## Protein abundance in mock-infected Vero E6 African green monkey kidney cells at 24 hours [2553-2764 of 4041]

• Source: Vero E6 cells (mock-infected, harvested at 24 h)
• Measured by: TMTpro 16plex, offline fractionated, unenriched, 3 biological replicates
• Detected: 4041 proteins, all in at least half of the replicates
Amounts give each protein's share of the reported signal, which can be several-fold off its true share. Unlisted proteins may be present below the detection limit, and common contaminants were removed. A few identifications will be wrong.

| rank | symbol | accession | protein | share (ppm) |
| --- | --- | --- | --- | --- |
| 2553 | C1D | A0A0D9RQN3 | C1D nuclear receptor corepressor | 85 |
| 2554 | TTF1 | A0A0D9RQZ6 | Transcription termination factor 1 | 85 |
| 2555 | DCAKD | A0A0D9QUI4 | Dephospho-CoA kinase domain containing | 85 |
| 2556 | SUGT1 | A0A0D9RYJ2 | SGT1 homolog, MIS12 kinetochore complex assembly cochaperone | 84 |
| 2557 | CHTOP | A0A0D9S5N0 | Chromatin target of PRMT1 | 84 |
| 2558 | SNTB2 | A0A0D9QVT9 | Syntrophin beta 2 | 84 |
| 2559 | COPB2 | A0A0D9RFH5 | Coatomer protein complex subunit beta 2 | 84 |
| 2560 | KIF1A | A0A0D9R0V1 | Kinesin family member 1A | 84 |
| 2561 | MRFAP1 | A0A0D9RU81 | Morf4 family associated protein 1 | 84 |
| 2562 | NSMCE2 | A0A0D9RCN7 | NSE2 (MMS21) homolog, SMC5-SMC6 complex SUMO ligase | 84 |
| 2563 | NOL11 | A0A0D9QVY7 | Nucleolar protein 11 | 84 |
| 2564 | IQGAP3 | A0A0D9S4V1 | IQ motif containing GTPase activating protein 3 | 84 |
| 2565 | UBE3C | A0A0D9R286 | Ubiquitin protein ligase E3C | 84 |
| 2566 | CXXC1 | A0A0D9RZQ4 | CXXC finger protein 1 | 84 |
| 2567 | PNPLA6 | A0A0D9R7Y6 | Patatin like phospholipase domain containing 6 | 84 |
| 2568 | ALPL | A0A0D9S8B5 | Alkaline phosphatase | 84 |
| 2569 | MTREX | A0A0D9RV11 | Mtr4 exosome RNA helicase | 84 |
| 2570 | PHGDH | A0A0D9S621 | D-3-phosphoglycerate dehydrogenase | 84 |
| 2571 | GALNT2 | A0A0D9RDX9 | Polypeptide N-acetylgalactosaminyltransferase | 84 |
| 2572 | GULP1 | A0A0D9RJ54 | GULP PTB domain containing engulfment adaptor 1 | 84 |
| 2573 | TTC38 | A0A0D9QZ15 | Tetratricopeptide repeat domain 38 | 84 |
| 2574 | GGCX | A0A0D9RUG4 | Gamma-glutamyl carboxylase | 84 |
| 2575 | SMARCAL1 | A0A0D9R9M4 | SWI/SNF related, matrix associated, actin dependent regulator of chromatin, subfamily a like 1 | 84 |
| 2576 | DTYMK | A0A0D9R0C3 | Deoxythymidylate kinase | 84 |
| 2577 | RAB3D | A0A0D9R3C0 | RAB3D, member RAS oncogene family | 83 |
| 2578 | COG4 | A0A0D9QWI4 | Component of oligomeric golgi complex 4 | 83 |
| 2579 | WDR44 | A0A0D9S095 | WD repeat domain 44 | 83 |
| 2580 | ZNF655 | A0A0D9RYY6 | Zinc finger protein 655 | 83 |
| 2581 | RNF14 | A0A0D9RJ00 | RBR-type E3 ubiquitin transferase | 83 |
| 2582 | P3H1 | A0A0D9S7K5 | Prolyl 3-hydroxylase 1 | 83 |
| 2583 | CHUK | A0A0D9R033 | Component of inhibitor of nuclear factor kappa B kinase complex | 83 |
| 2584 | PCNA | A0A0D9RLR8 | Proliferating cell nuclear antigen | 83 |
| 2585 | DDX24 | A0A0D9RF09 | DEAD-box helicase 24 | 83 |
| 2586 | NUDT9 | A0A0D9QWC8 | Nudix hydrolase 9 | 83 |
| 2587 | PREX1 | A0A0D9RR07 | Phosphatidylinositol-3,4,5-trisphosphate dependent Rac exchange factor 1 | 83 |
| 2588 | CETN2 | A0A0D9R3S7 | Centrin 2 | 83 |
| 2589 | AUH | A0A0D9R4K2 | AU RNA binding methylglutaconyl-CoA hydratase | 83 |
| 2590 | PDCD4 | A0A0D9QYN3 | Programmed cell death 4 | 83 |
| 2591 | PPP2R5C | A0A0D9RD40 | Serine/threonine-protein phosphatase 2A 56 kDa regulatory subunit | 83 |
| 2592 | NUDCD2 | A0A0D9RD46 | NudC domain containing 2 | 83 |
| 2593 | TMEM201 | A0A0D9S8P8 | Transmembrane protein 201 | 83 |
| 2594 | STX6 | A0A0D9RJ32 | Syntaxin 6 | 82 |
| 2595 | ARMT1 | A0A0D9RP43 | Acidic residue methyltransferase 1 | 82 |
| 2596 | RCOR1 | A0A0D9RCQ2 | REST corepressor 1 | 82 |
| 2597 | GATAD2B | A0A0D9S5L0 | GATA zinc finger domain containing 2B | 82 |
| 2598 | STXBP3 | A0A0D9S6K6 | Syntaxin binding protein 3 | 82 |
| 2599 | PSME3 | A0A0D9S1G0 | Proteasome activator subunit 3 | 82 |
| 2600 | VPS26C | A0A0D9R836 | VPS26 endosomal protein sorting factor C | 82 |
| 2601 | PIK3C2A | A0A0D9QXK4 | Phosphatidylinositol-4-phosphate 3-kinase catalytic subunit type 2 alpha | 82 |
| 2602 | CHAF1A | A0A0D9RDU6 | Chromatin assembly factor 1 subunit A | 82 |
| 2603 | MBD1 | A0A0D9RZQ1 | Methyl-CpG binding domain protein 1 | 82 |
| 2604 | YARS2 | A0A0D9R4U7 | Tyrosine--tRNA ligase | 81 |
| 2605 | UBASH3B | A0A0D9S425 | Ubiquitin associated and SH3 domain containing B | 81 |
| 2606 | ERBB2 | A0A0D9S388 | Receptor protein-tyrosine kinase | 81 |
| 2607 | ACBD6 | A0A0D9RIZ2 | Acyl-CoA binding domain containing 6 | 81 |
| 2608 | CTSD | A0A0D9RBZ8 | Cathepsin D | 81 |
| 2609 | A0A0D9QWK1 | A0A0D9QWK1 | High mobility group AT-hook 2 | 81 |
| 2610 | CGGBP1 | A0A0D9SBL2 | CGG triplet repeat binding protein 1 | 81 |
| 2611 | SYDE1 | A0A0D9R1H1 | Synapse defective Rho GTPase homolog 1 | 81 |
| 2612 | GGA3 | A0A0D9QXG3 | Golgi associated, gamma adaptin ear containing, ARF binding protein 3 | 81 |
| 2613 | GMPR2 | A0A0D9RTU7 | GMP reductase | 81 |
| 2614 | COL5A2 | A0A0D9RJ27 | Collagen type V alpha 2 chain | 81 |
| 2615 | GLE1 | A0A0D9RP24 | GLE1 RNA export mediator | 81 |
| 2616 | CSPG4 | A0A0D9RQ31 | Chondroitin sulfate proteoglycan 4 | 81 |
| 2617 | FAM120C | A0A0D9RIY1 | Family with sequence similarity 120C | 81 |
| 2618 | BET1L | A0A0D9RFY1 | Bet1 golgi vesicular membrane trafficking protein like | 80 |
| 2619 | ARIH2 | A0A0D9RRZ6 | RBR-type E3 ubiquitin transferase | 80 |
| 2620 | SKIV2L | A0A0D9R9E3 | Ski2 like RNA helicase | 80 |
| 2621 | ERCC6L | A0A0D9RFJ8 | ERCC excision repair 6 like, spindle assembly checkpoint helicase | 80 |
| 2622 | USP34 | A0A0D9RQ07 | Ubiquitin specific peptidase 34 | 80 |
| 2623 | GLUL | A0A0D9RJ85 | Glutamine synthetase | 80 |
| 2624 | RECQL | A0A0D9R6J5 | RecQ like helicase | 80 |
| 2625 | RACGAP1 | A0A0D9R112 | Rac GTPase activating protein 1 | 80 |
| 2626 | RAB10 | A0A0D9R8L7 | RAB10, member RAS oncogene family | 80 |
| 2627 | METTL15 | A0A0D9QYV1 | 12S rRNA N(4)-cytidine methyltransferase METTL15 | 80 |
| 2628 | A0A0D9RVT5 | A0A0D9RVT5 | DNA-(apurinic or apyrimidinic site) lyase | 80 |
| 2629 | NFATC2IP | A0A0D9R1Z5 | Nuclear factor of activated T cells 2 interacting protein | 80 |
| 2630 | CBX8 | A0A0D9S4A1 | Chromobox 8 | 80 |
| 2631 | HAVCR1 | A0A0D9REA1 | Hepatitis A virus cellular receptor 1 | 80 |
| 2632 | TSC2 | A0A0D9RF67 | TSC complex subunit 2 | 80 |
| 2633 | SUGP1 | A0A0D9QYL8 | SURP and G-patch domain containing 1 | 80 |
| 2634 | SAMM50 | A0A0D9QZM1 | SAMM50 sorting and assembly machinery component | 79 |
| 2635 | ATP2C1 | A0A0D9RDL5 | Calcium-transporting ATPase | 79 |
| 2636 | CLIC1 | A0A0D9R8K1 | Chloride intracellular channel protein | 79 |
| 2637 | DAGLB | A0A0D9RYN7 | Diacylglycerol lipase beta | 79 |
| 2638 | ARG2 | A0A0D9RLH0 | Arginase | 79 |
| 2639 | METTL16 | A0A0D9RMS5 | U6 small nuclear RNA (adenine-(43)-N(6))-methyltransferase | 79 |
| 2640 | VPS35 | A0A0D9QZU2 | Vacuolar protein sorting-associated protein 35 | 79 |
| 2641 | NSD2 | A0A0D9RT07 | Nuclear receptor binding SET domain protein 2 | 79 |
| 2642 | ENSA | A0A0D9RZN6 | Endosulfine alpha | 79 |
| 2643 | IAH1 | A0A0D9R467 | Isoamyl acetate hydrolyzing esterase 1 (putative) | 79 |
| 2644 | ACSF3 | A0A0D9S2T2 | Acyl-CoA synthetase family member 3 | 79 |
| 2645 | CCDC9 | A0A0D9S2H6 | Coiled-coil domain containing 9 | 79 |
| 2646 | RECQL4 | A0A0D9R7C3 | RecQ like helicase 4 | 79 |
| 2647 | KYNU | A0A0D9RUK0 | Kynureninase | 79 |
| 2648 | TCF25 | A0A0D9S395 | Transcription factor 25 | 79 |
| 2649 | CYLD | A0A0D9QZ48 | CYLD lysine 63 deubiquitinase | 79 |
| 2650 | A0A0D9SE10 | A0A0D9SE10 | WD40 repeat-containing protein SMU1 | 79 |
| 2651 | TM9SF4 | A0A0D9RJP5 | Transmembrane 9 superfamily member | 78 |
| 2652 | MTERF3 | A0A0D9RJ24 | Mitochondrial transcription termination factor 3 | 78 |
| 2653 | PAK2 | A0A0D9R8H5 | Non-specific serine/threonine protein kinase | 78 |
| 2654 | A0A0D9S3J0 | A0A0D9S3J0 | Tim44 domain-containing protein | 78 |
| 2655 | NPTN | A0A0D9RNH4 | Neuroplastin | 78 |
| 2656 | SNX9 | A0A0D9RL56 | Sorting nexin | 78 |
| 2657 | CHAF1B | A0A0D9R8A2 | Chromatin assembly factor 1 subunit B | 78 |
| 2658 | TRIM3 | A0A0D9QWC7 | Tripartite motif containing 3 | 78 |
| 2659 | GIGYF1 | A0A0D9RZB6 | GRB10 interacting GYF protein 1 | 78 |
| 2660 | RBM26 | A0A0D9RYA3 | RNA binding motif protein 26 | 78 |
| 2661 | ATP7A | A0A0D9REE6 | ATPase copper transporting alpha | 78 |
| 2662 | TTC28 | A0A0D9RC91 | Tetratricopeptide repeat domain 28 | 78 |
| 2663 | TBK1 | A0A0D9QWP0 | TANK binding kinase 1 | 78 |
| 2664 | GTF2H4 | A0A0D9R7H6 | General transcription factor IIH subunit 4 | 78 |
| 2665 | JUNB | A0A0D9SBW8 | JunB proto-oncogene, AP-1 transcription factor subunit | 78 |
| 2666 | MCRIP1 | A0A0D9S4M0 | MAPK regulated corepressor interacting protein 1 | 78 |
| 2667 | LRRC17 | A0A0D9RH69 | Leucine rich repeat containing 17 | 78 |
| 2668 | WDR46 | A0A0D9RB22 | WD repeat domain 46 | 78 |
| 2669 | FARS2 | A0A0D9R4S1 | Phenylalanyl-tRNA synthetase 2, mitochondrial | 78 |
| 2670 | TAF6L | A0A0D9R318 | TATA-box binding protein associated factor 6 like | 77 |
| 2671 | ATP5F1E | A0A0D9RSU6 | ATP synthase F1 subunit epsilon | 77 |
| 2672 | MTMR10 | A0A0D9R359 | Myotubularin related protein 10 | 77 |
| 2673 | RASSF3 | A0A0D9QWN1 | Ras association domain family member 3 | 77 |
| 2674 | PIH1D1 | A0A0D9S3M6 | PIH1 domain containing 1 | 77 |
| 2675 | BCAT2 | A0A0D9S2Z8 | Branched-chain-amino-acid aminotransferase | 77 |
| 2676 | ADCK1 | A0A0D9RH29 | AarF domain containing kinase 1 | 77 |
| 2677 | KLF16 | A0A0D9RHL7 | Kruppel like factor 16 | 77 |
| 2678 | C2CD2L | A0A0D9S3S7 | C2CD2 like | 77 |
| 2679 | DHX40 | A0A0D9R0M7 | DEAH-box helicase 40 | 77 |
| 2680 | USP47 | A0A0D9QX69 | Ubiquitin specific peptidase 47 | 77 |
| 2681 | PROSER2 | A0A0D9RLQ1 | Proline and serine rich 2 | 77 |
| 2682 | RANBP9 | A0A0D9R5C3 | RAN binding protein 9 | 77 |
| 2683 | VPS28 | A0A0D9R7V1 | Vacuolar protein sorting-associated protein 28 homolog | 77 |
| 2684 | ITPR3 | A0A0D9RBA7 | Inositol 1,4,5-trisphosphate receptor type 3 | 77 |
| 2685 | LMAN2 | A0A0D9R925 | Lectin, mannose binding 2 | 77 |
| 2686 | CRABP2 | A0A0D9S4S1 | Cellular retinoic acid binding protein 2 | 76 |
| 2687 | SLU7 | A0A0D9RDC6 | SLU7 homolog, splicing factor | 76 |
| 2688 | FSD1 | A0A0D9RE07 | Fibronectin type III and SPRY domain containing 1 | 76 |
| 2689 | A0A0D9RXB8 | A0A0D9RXB8 | K Homology domain-containing protein | 76 |
| 2690 | DPH2 | A0A0D9S7I4 | 2-(3-amino-3-carboxypropyl)histidine synthase subunit 2 | 76 |
| 2691 | UFL1 | A0A0D9RPQ9 | UFM1 specific ligase 1 | 76 |
| 2692 | LRRC42 | A0A0D9S779 | Leucine rich repeat containing 42 | 76 |
| 2693 | FUNDC2 | A0A0D9R2K3 | FUN14 domain containing 2 | 76 |
| 2694 | A0A0D9RBZ5 | A0A0D9RBZ5 | DnaJ homolog subfamily A member 1 | 76 |
| 2695 | COX4I1 | A0A0D9S208 | Cytochrome c oxidase subunit 4I1 | 76 |
| 2696 | RPUSD4 | A0A0D9S4H4 | RNA pseudouridine synthase D4 | 76 |
| 2697 | DHDH | A0A0D9S329 | Dihydrodiol dehydrogenase | 76 |
| 2698 | PRRC2B | A0A0D9RQS0 | Proline rich coiled-coil 2B | 76 |
| 2699 | CALCOCO2 | A0A0D9S3U8 | Calcium binding and coiled-coil domain 2 | 76 |
| 2700 | LZIC | A0A0D9S8P4 | Leucine zipper and CTNNBIP1 domain containing | 76 |
| 2701 | EPHB2 | A0A0D9S8A2 | EPH receptor B2 | 76 |
| 2702 | ACTR10 | A0A0D9RPN2 | Actin related protein 10 | 75 |
| 2703 | DHX30 | A0A0D9RTV5 | DExH-box helicase 30 | 75 |
| 2704 | GATD3 | A0A0D9R6B8 | Glutamine amidotransferase class 1 domain containing 3 | 75 |
| 2705 | SRGAP1 | A0A0D9QWU6 | SLIT-ROBO Rho GTPase activating protein 1 | 75 |
| 2706 | FNBP1 | A0A0D9RQD1 | Formin binding protein 1 | 75 |
| 2707 | USP22 | A0A0D9R5S4 | Ubiquitin carboxyl-terminal hydrolase | 75 |
| 2708 | JMJD6 | A0A0D9QYI5 | Jumonji domain containing 6, arginine demethylase and lysine hydroxylase | 75 |
| 2709 | EMC4 | A0A0D9R419 | ER membrane protein complex subunit 4 | 75 |
| 2710 | ABHD17B | A0A0D9R7G5 | Abhydrolase domain containing 17B | 75 |
| 2711 | A0A0D9SAY1 | A0A0D9SAY1 | Mitochondrial ribosomal protein S36 | 75 |
| 2712 | TFRC | A0A0D9R866 | Transferrin receptor | 75 |
| 2713 | GCHFR | A0A0D9R5D6 | GTP cyclohydrolase I feedback regulator | 75 |
| 2714 | CDK12 | A0A0D9S3B2 | Cyclin dependent kinase 12 | 74 |
| 2715 | SPR | A0A0D9RS19 | Sepiapterin reductase | 74 |
| 2716 | DDX39B | A0A0D9R829 | DExD-box helicase 39B | 74 |
| 2717 | ORC6 | A0A0D9QZS9 | Origin recognition complex subunit 6 | 74 |
| 2718 | TEX10 | A0A0D9RFH4 | Testis expressed 10 | 74 |
| 2719 | ZNF318 | A0A0D9RH27 | Zinc finger protein 318 | 74 |
| 2720 | ERAP1 | A0A0D9RPA4 | Aminopeptidase | 74 |
| 2721 | SLC25A17 | A0A0D9R0R0 | Solute carrier family 25 member 17 | 74 |
| 2722 | MTRR | A0A0D9RXM6 | 5-methyltetrahydrofolate-homocysteine methyltransferase reductase | 74 |
| 2723 | CDC34 | A0A0D9RKS4 | Cell division cycle 34 | 74 |
| 2724 | TCF4 | A0A0D9RZW9 | Transcription factor 4 | 74 |
| 2725 | DOCK9 | A0A0D9RY55 | Dedicator of cytokinesis 9 | 74 |
| 2726 | TUT7 | A0A0D9R4Y6 | Terminal uridylyl transferase 7 | 74 |
| 2727 | MBOAT7 | A0A0D9S5J9 | Membrane bound O-acyltransferase domain containing 7 | 74 |
| 2728 | NT5E | A0A0D9RXR7 | 5-nucleotidase ecto | 74 |
| 2729 | TPD52 | A0A0D9RLP0 | Tumor protein D52 | 74 |
| 2730 | CDH17 | A0A0D9RJY3 | Cadherin 17 | 74 |
| 2731 | OSBPL10 | A0A0D9RB83 | Oxysterol-binding protein | 74 |
| 2732 | WDR6 | A0A0D9RRW3 | WD repeat domain 6 | 74 |
| 2733 | NIPBL | A0A0D9RWR6 | Nipped-B protein | 74 |
| 2734 | TACC1 | A0A0D9RSA4 | Transforming acidic coiled-coil containing protein 1 | 74 |
| 2735 | RPIA | A0A0D9RV42 | Ribose 5-phosphate isomerase A | 74 |
| 2736 | RANBP6 | A0A0D9SAY9 | RAN binding protein 6 | 74 |
| 2737 | ATRIP | A0A0D9RTA7 | ATR interacting protein | 73 |
| 2738 | DMAP1 | A0A0D9S7H8 | DNA methyltransferase 1 associated protein 1 | 73 |
| 2739 | ILVBL | A0A0D9R1G6 | IlvB acetolactate synthase like | 73 |
| 2740 | MITD1 | A0A0D9RXB9 | Microtubule interacting and trafficking domain containing 1 | 73 |
| 2741 | RNF31 | A0A0D9RU66 | Ring finger protein 31 | 73 |
| 2742 | MTPN | A0A0D9R975 | Myotrophin | 73 |
| 2743 | NCLN | A0A0D9RFP2 | Nicalin | 73 |
| 2744 | CAMSAP1 | A0A0D9RT62 | Calmodulin regulated spectrin associated protein 1 | 73 |
| 2745 | SPECC1 | A0A0D9R612 | Sperm antigen with calponin homology and coiled-coil domains 1 | 73 |
| 2746 | GOLIM4 | A0A0D9RJB0 | Golgi integral membrane protein 4 | 73 |
| 2747 | CTU2 | A0A0D9S2C9 | Cytoplasmic tRNA 2-thiolation protein 2 | 73 |
| 2748 | NUDCD3 | A0A0D9RSV2 | NudC domain containing 3 | 73 |
| 2749 | RELA | A0A0D9R6K4 | RELA proto-oncogene, NF-kB subunit | 73 |
| 2750 | CDC42EP1 | A0A0D9R4U4 | CDC42 effector protein 1 | 73 |
| 2751 | ARFGAP3 | A0A0D9R008 | ADP ribosylation factor GTPase activating protein 3 | 73 |
| 2752 | EMC8 | A0A0D9S207 | ER membrane protein complex subunit 8 | 73 |
| 2753 | KBTBD11 | A0A0D9SB14 | Kelch repeat and BTB domain containing 11 | 73 |
| 2754 | A0A0D9REZ6 | A0A0D9REZ6 | glutathione transferase | 73 |
| 2755 | SIRT3 | A0A0D9RFU2 | NAD-dependent protein deacetylase | 73 |
| 2756 | NTPCR | A0A0D9RCU8 | Nucleoside-triphosphatase, cancer-related | 73 |
| 2757 | C11orf68 | A0A0D9R6T6 | Chromosome 11 open reading frame 68 | 73 |
| 2758 | TOMM34 | A0A0D9RP52 | Translocase of outer mitochondrial membrane 34 | 73 |
| 2759 | THOC7 | A0A0D9RHT3 | THO complex 7 | 73 |
| 2760 | NAA50 | A0A0D9R388 | N(alpha)-acetyltransferase 50, NatE catalytic subunit | 73 |
| 2761 | ALDH3A2 | A0A0D9R678 | Aldehyde dehydrogenase | 73 |
| 2762 | ALCAM | A0A0D9R1U7 | Activated leukocyte cell adhesion molecule | 73 |
| 2763 | CNOT10 | A0A0D9RAZ6 | CCR4-NOT transcription complex subunit 10 | 73 |
| 2764 | COPZ1 | A0A0D9QZD1 | Coatomer subunit zeta | 72 |